**Proteins in the culture supernatant of resting mouse P14 cytotoxic T cells (1 to 171 of 1030)**

CD8+ T cells from P14 mice, whose transgenic T cell receptor recognises the LCMV glycoprotein peptide gp33–41, were activated with that peptide plus IL-2 and IL-12 and then expanded in IL-2 for about a week to become cytotoxic T lymphocytes. The cells were then kept in serum-free medium containing insulin, transferrin, selenium and IL-2, without restimulation, and the filtered supernatant was analysed by mass spectrometry.

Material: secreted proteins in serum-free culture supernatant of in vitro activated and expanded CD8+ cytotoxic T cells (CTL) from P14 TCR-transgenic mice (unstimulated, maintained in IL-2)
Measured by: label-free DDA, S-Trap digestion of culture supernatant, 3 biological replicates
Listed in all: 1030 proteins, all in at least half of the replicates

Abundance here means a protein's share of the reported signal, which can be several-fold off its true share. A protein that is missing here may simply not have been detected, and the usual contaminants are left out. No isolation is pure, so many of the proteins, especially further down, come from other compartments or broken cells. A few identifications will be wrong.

| gene | protein name | amount (%) | known location |
| --- | --- | --- | --- |
| Actb | Actin, cytoplasmic 1 | 8.9 | cytoplasm and cytoskeleton |
| Hspa8 | Heat shock cognate 71 kDa protein | 3.8 | cytoplasm and melanosome |
| Eno1 | Alpha-enolase | 3.1 | cytoplasm and cell membrane |
| Aldoa | Fructose-bisphosphate aldolase A | 2.9 | cytoplasm and myofibril |
| Ptma | Prothymosin alpha | 2.9 | nucleus |
| Tmsb4x | Thymosin beta-4 | 2.2 | cytoplasm and cytoskeleton |
| Vim | Vimentin | 2 | cytoplasm and cytoskeleton |
| Ldha | L-lactate dehydrogenase A chain | 1.9 | cytoplasm |
| Ppia | Peptidyl-prolyl cis-trans isomerase A | 1.8 | cytoplasm and secreted |
| Cfl1 | Cofilin-1 | 1.8 | nucleus and cytoplasm |
| Tpi1 | Triosephosphate isomerase | 1.8 | cytoplasm |
| Hsp90ab1 | Heat shock protein HSP 90-beta | 1.7 | cytoplasm and melanosome |
| Tpm3 | Tropomyosin alpha-3 chain | 1.5 | cytoplasm and cytoskeleton |
| Npm1 | Nucleophosmin | 1.4 | nucleus and nucleolus |
| Ywhaz | 14-3-3 protein zeta/delta | 1.3 | cytoplasm and melanosome |
| H2bc9/H2bc4/H2bc7 | Histone H2B type 1-H | 1.3 | nucleus and chromosome |
| Lcp1 | Plastin-2 | 1.1 | cytoplasm and cytoskeleton |
| Eef2 | Elongation factor 2 | 1 | cytoplasm and nucleus |
| Tmsb10 | Thymosin beta-10 | 0.96 | cytoplasm and cytoskeleton |
| Tkt | Transketolase | 0.91 |  |
| Pgk1 | Phosphoglycerate kinase 1 | 0.89 | cytoplasm and cytosol |
| Pkm | Pyruvate kinase PKM | 0.81 | cytoplasm and nucleus |
| Tagln2 | Transgelin-2 | 0.79 |  |
| Ncl | Nucleolin | 0.74 | nucleus and nucleolus |
| Pfn1 | Profilin-1 | 0.74 | cytoplasm and cytoskeleton |
| B2m | Beta-2-microglobulin | 0.72 | secreted |
| Tuba1b | Tubulin alpha-1B chain | 0.68 | cytoplasm and cytoskeleton |
| H4c1 | Histone H4 | 0.66 | nucleus and chromosome |
| Hnrnpa2b1 | Heterogeneous nuclear ribonucleoproteins A2/B1 | 0.64 | nucleus and nucleoplasm |
| Lgals1 | Galectin-1 | 0.63 | secreted and extracellular space |
| Rps27a/Ubb/Ubc | Ubiquitin-ribosomal protein eS31 fusion protein | 0.61 | cytoplasm and nucleus |
| Arhgdia | Rho GDP-dissociation inhibitor 1 | 0.6 | cytoplasm |
| Tubb4b/Tubb4a | Tubulin beta-4B chain | 0.59 | cytoplasm and cytoskeleton |
| Coro1a | Coronin-1A | 0.57 | cytoplasm and cytoskeleton |
| S100a6 | Protein S100-A6 | 0.55 | nucleus and cytoplasm |
| H3c2/H3c1/H3-3a/… | Histone H3.2 | 0.51 | nucleus and chromosome |
| Msn | Moesin | 0.51 | cell membrane and cytoplasm |
| Eef1a1 | Elongation factor 1-alpha 1 | 0.5 | cytoplasm and nucleus |
| Eif5a/Eif5a2 | Eukaryotic translation initiation factor 5A-1 | 0.48 | cytoplasm and nucleus |
| Stmn1 | Stathmin | 0.46 | cytoplasm and cytoskeleton |
| Txn | Thioredoxin | 0.46 | nucleus and cytoplasm |
| Hsp90aa1 | Heat shock protein HSP 90-alpha | 0.45 | nucleus and cytoplasm |
| Sh3bgrl3 | SH3 domain-binding glutamic acid-rich-like protein 3 | 0.44 | cytoplasm and cytosol |
| Wdr1 | WD repeat-containing protein 1 | 0.43 | cytoplasm and cytoskeleton |
| Tubb5 | Tubulin beta-5 chain | 0.43 | cytoplasm and cytoskeleton |
| Dut | Deoxyuridine 5'-triphosphate nucleotidohydrolase | 0.42 | nucleus |
| Lmnb1 | Lamin-B1 | 0.38 | nucleus |
| Hnrnpa1 | Heterogeneous nuclear ribonucleoprotein A1 | 0.37 | nucleus and cytoplasm |
| Rps2 | Small ribosomal subunit protein uS5 | 0.35 | cytoplasm and nucleus |
| H1-2 | Histone H1.2 | 0.35 | nucleus and chromosome |
| Rpl7a | Large ribosomal subunit protein eL8 | 0.35 | cytoplasm |
| Myh9 | Myosin-9 | 0.34 | cytoplasm and cytoskeleton |
| S100a4 | Protein S100-A4 | 0.33 | secreted and nucleus |
| Nme2 | Nucleoside diphosphate kinase B | 0.33 | cytoplasm and cell projection |
| Gapdh | Glyceraldehyde-3-phosphate dehydrogenase | 0.32 | cytoplasm and cytosol |
| Pgam1 | Phosphoglycerate mutase 1 | 0.31 |  |
| Rps4x | Small ribosomal subunit protein eS4 | 0.3 | cytoplasm and nucleus |
| Rps3a | Small ribosomal subunit protein eS1 | 0.3 | cytoplasm and nucleus |
| Nme1 | Nucleoside diphosphate kinase A | 0.29 | cytoplasm and nucleus |
| Rpl29 | Large ribosomal subunit protein eL29 | 0.29 | cytoplasm |
| Ybx1 | Y-box-binding protein 1 | 0.29 | cytoplasm and nucleus |
| Rpl8 | Large ribosomal subunit protein uL2 | 0.28 | cytoplasm |
| Prep | Prolyl endopeptidase | 0.28 | cytoplasm |
| Prdx1 | Peroxiredoxin-1 | 0.28 | cytoplasm |
| Sod1 | Superoxide dismutase [Cu-Zn] | 0.27 | cytoplasm and nucleus |
| Lsp1 | Lymphocyte-specific protein 1 | 0.27 | cell membrane |
| Rpl3 | Large ribosomal subunit protein uL3 | 0.27 | nucleus and nucleolus |
| Vcp | Transitional endoplasmic reticulum ATPase | 0.25 | cytoplasm and cytosol |
| Pcna | Proliferating cell nuclear antigen | 0.25 | nucleus |
| H1-3 | Histone H1.3 | 0.24 | nucleus and chromosome |
| Rpl6 | Large ribosomal subunit protein eL6 | 0.24 | cytoplasm and cytosol |
| Ywhab | 14-3-3 protein beta/alpha | 0.24 | cytoplasm and melanosome |
| Serbp1 | SERPINE1 mRNA-binding protein 1 | 0.24 | cytoplasm and nucleus |
| Rps6 | Small ribosomal subunit protein eS6 | 0.24 | cytoplasm and nucleus |
| Rps19 | Small ribosomal subunit protein eS19 | 0.24 | cytoplasm and nucleus |
| Anp32a | Acidic leucine-rich nuclear phosphoprotein 32 family member A | 0.24 | nucleus and cytoplasm |
| Eef1g | Elongation factor 1-gamma | 0.23 |  |
| Sumo2 | Small ubiquitin-related modifier 2 | 0.23 | nucleus and pml body |
| Arhgdib | Rho GDP-dissociation inhibitor 2 | 0.23 | cytoplasm and cytosol |
| Hspe1 | 10 kDa heat shock protein, mitochondrial | 0.23 | mitochondrion |
| Rps11 | Small ribosomal subunit protein uS17 | 0.23 | cytoplasm and nucleus |
| Cotl1 | Coactosin-like protein | 0.23 | cytoplasm and cytoskeleton |
| Cnbp | CCHC-type zinc finger nucleic acid binding protein | 0.23 | nucleus and cytoplasm |
| Cct8 | T-complex protein 1 subunit theta | 0.22 | cytoplasm and cytoskeleton |
| Clic1 | Chloride intracellular channel protein 1 | 0.22 | nucleus and cytoplasm |
| Pcbp1 | Poly(rC)-binding protein 1 | 0.22 | nucleus and cytoplasm |
| Rps5 | Small ribosomal subunit protein uS7 | 0.22 | cytoplasm and nucleus |
| Rpl23a | Large ribosomal subunit protein uL23 | 0.22 | cytoplasm and nucleus |
| Mdh2 | Malate dehydrogenase, mitochondrial | 0.21 | mitochondrion |
| Rpl34 | Large ribosomal subunit protein eL34 | 0.21 | cytoplasm and cytosol |
| Rpl4 | Large ribosomal subunit protein uL4 | 0.21 | cytoplasm |
| Rpl28 | Large ribosomal subunit protein eL28 | 0.2 | cytoplasm |
| Rpl13 | Large ribosomal subunit protein eL13 | 0.2 | cytoplasm |
| Rpl18 | Large ribosomal subunit protein eL18 | 0.2 | cytoplasm and cytosol |
| Park7 | Parkinson disease protein 7 homolog | 0.19 | cell membrane and cytoplasm |
| Hnrnpu | Heterogeneous nuclear ribonucleoprotein U | 0.19 | nucleus and chromosome |
| Hnrnpc | Heterogeneous nuclear ribonucleoproteins C1/C2 | 0.19 | nucleus |
| Rbm3 | RNA-binding protein 3 | 0.18 | nucleus and cytoplasm |
| Taldo1 | Transaldolase | 0.18 | nucleus and cytoplasm |
| Cct4 | T-complex protein 1 subunit delta | 0.18 | cytoplasm and melanosome |
| Rpl7 | Large ribosomal subunit protein uL30 | 0.18 | cytoplasm |
| Gzmb | Granzyme B(G,H) | 0.17 | secreted and cytolytic granule |
| Actr3 | Actin-related protein 3 | 0.17 | cytoplasm and cytoskeleton |
| Rps23 | Small ribosomal subunit protein uS12 | 0.17 | cytoplasm and cytosol |
| Pa2g4 | Proliferation-associated protein 2G4 | 0.17 | cytoplasm and nucleus |
| H2-D1 | H-2 class I histocompatibility antigen, D-B alpha chain | 0.17 | membrane |
| Ywhah | 14-3-3 protein eta | 0.17 | cytoplasm |
| Ezr | Ezrin | 0.16 | apical cell membrane and cell projection |
| Hspa4 | Heat shock 70 kDa protein 4 | 0.16 | cytoplasm |
| Tpt1 | Translationally-controlled tumor protein | 0.16 | cytoplasm |
| Ran | GTP-binding nuclear protein Ran | 0.16 | nucleus and cytoplasm |
| Rpl10a | Large ribosomal subunit protein uL1 | 0.16 | cytoplasm |
| Eif4a1 | Eukaryotic initiation factor 4A-I | 0.15 | cytoplasm and perinuclear region |
| Gmfg | Glia maturation factor gamma | 0.15 |  |
| H1-5 | Histone H1.5 | 0.15 | nucleus and chromosome |
| Fasn | Fatty acid synthase | 0.15 | cytoplasm and melanosome |
| Mt2 | Metallothionein-2 | 0.15 |  |
| Cct2 | T-complex protein 1 subunit beta | 0.15 | cytoplasm |
| Gpi | Glucose-6-phosphate isomerase | 0.15 | cytoplasm and secreted |
| Hnrnpk | Heterogeneous nuclear ribonucleoprotein K | 0.14 | cytoplasm and nucleus |
| Flna | Filamin-A | 0.14 | cytoplasm and cell cortex |
| Rps12 | Small ribosomal subunit protein eS12 | 0.14 | nucleus and nucleolus |
| Set | Protein SET | 0.14 | cytoplasm and cytosol |
| Lasp1 | LIM and SH3 domain protein 1 | 0.14 | cytoplasm and cell cortex |
| Srsf1 | Serine/arginine-rich splicing factor 1 | 0.14 | cytoplasm and nucleus |
| Kpnb1 | Importin subunit beta-1 | 0.14 | cytoplasm and nucleus |
| Rps18 | Small ribosomal subunit protein uS13 | 0.14 | cytoplasm |
| Ywhae | 14-3-3 protein epsilon | 0.13 | nucleus and cytoplasm |
| Cct3 | T-complex protein 1 subunit gamma | 0.13 | cytoplasm |
| Psma1 | Proteasome subunit alpha type-1 | 0.13 | cytoplasm and nucleus |
| Cap1 | Adenylyl cyclase-associated protein 1 | 0.13 | cell membrane |
| Rpl12 | Large ribosomal subunit protein uL11 | 0.13 | cytoplasm |
| Rps28 | Small ribosomal subunit protein eS28 | 0.13 | cytoplasm and cytosol |
| H2ax | Histone H2AX | 0.13 | nucleus and chromosome |
| Ranbp1 | Ran-specific GTPase-activating protein | 0.13 |  |
| Fam107b | Protein FAM107B | 0.13 |  |
| Rpl14 | Large ribosomal subunit protein eL14 | 0.13 | cytoplasm |
| Rpl5 | Large ribosomal subunit protein uL18 | 0.13 | cytoplasm and nucleus |
| Rpl26 | Large ribosomal subunit protein uL24 | 0.13 | cytoplasm |
| Ywhag | 14-3-3 protein gamma | 0.13 | cytoplasm and cytosol |
| Rps3 | Small ribosomal subunit protein uS3 | 0.13 | cytoplasm and nucleus |
| Top2a | DNA topoisomerase 2-alpha | 0.13 | cytoplasm and nucleus |
| Rpl19 | Large ribosomal subunit protein eL19 | 0.12 | cytoplasm |
| Actn4 | Alpha-actinin-4 | 0.12 | nucleus and cytoplasm |
| Pebp1 | Phosphatidylethanolamine-binding protein 1 | 0.12 | cytoplasm |
| Nherf1 | Na(+)/H(+) exchange regulatory cofactor NHE-RF1 | 0.12 | cytoplasm and apical cell membrane |
| Stip1 | Stress-induced-phosphoprotein 1 | 0.12 | cytoplasm and nucleus |
| Dnah14 | Dynein, axonemal, heavy chain 14 | 0.12 |  |
| Rpl10/Rpl10l | Large ribosomal subunit protein uL16 | 0.12 | cytoplasm |
| Tpm4 | Tropomyosin alpha-4 chain | 0.12 | cytoplasm and cytoskeleton |
| Mt1 | Metallothionein-1 | 0.12 |  |
| Rpl23 | Large ribosomal subunit protein uL14 | 0.11 | cytoplasm |
| Hmgb2 | High mobility group protein B2 | 0.11 | nucleus and chromosome |
| S100a13 | Protein S100-A13 | 0.11 | cytoplasm and secreted |
| Psma2 | Proteasome subunit alpha type-2 | 0.11 | cytoplasm and nucleus |
| Rpl11 | Large ribosomal subunit protein uL5 | 0.11 | nucleus and nucleolus |
| Rplp0 | Large ribosomal subunit protein uL10 | 0.11 | nucleus and cytoplasm |
| Rpsa | Small ribosomal subunit protein uS2 | 0.11 | cell membrane and cytoplasm |
| Rpl18a | Large ribosomal subunit protein eL20 | 0.11 | cytoplasm |
| Hcls1 | Hematopoietic lineage cell-specific protein | 0.11 | mitochondrion |
| Rps25 | Small ribosomal subunit protein eS25 | 0.11 | cytoplasm |
| Cdv3 | Protein CDV3 | 0.11 | cytoplasm |
| Sub1 | Activated RNA polymerase II transcriptional coactivator p15 | 0.11 | nucleus |
| Eif4b | Eukaryotic translation initiation factor 4B | 0.1 |  |
| Tln1 | Talin-1 | 0.1 | cell projection and ruffle membrane |
| Pdia3 | Protein disulfide-isomerase A3 | 0.1 | endoplasmic reticulum and melanosome |
| Mdh1 | Malate dehydrogenase, cytoplasmic | 0.1 | cytoplasm and cytosol |
| Hnrnpf | Heterogeneous nuclear ribonucleoprotein F | 0.1 | nucleus and nucleoplasm |
| Rpl15 | Large ribosomal subunit protein eL15 | 0.1 | cytoplasm |
| Dbnl | Drebrin-like protein | 0.1 | cytoplasm and cytoskeleton |
| Uba1 | Ubiquitin-like modifier-activating enzyme 1 | 0.096 | cytoplasm and mitochondrion |

The most abundant proteins are cytoskeletal and glycolytic proteins, chaperones, histones and translation factors, such as actin, HSC70, alpha-enolase, aldolase A and histone H2B. These normally reside inside the cell, so much of this supernatant likely reflects release from dying or damaged cells rather than classical secretion. Beta-2-microglobulin and galectin-1 are among the few that are normally found outside the cell.